# SLC25A12 (Uncharacterized protein), Cavia porcellus

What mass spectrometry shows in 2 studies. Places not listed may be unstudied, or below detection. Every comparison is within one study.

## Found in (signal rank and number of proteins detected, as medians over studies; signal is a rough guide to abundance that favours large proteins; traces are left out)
• retina; no. 220 of 6600 (1 study)
• cochlea; no. 170 of 1300 (1 study)
• choroid; no. 450 of 6700 (1 study)
• sclera; no. 480 of 6100 (1 study)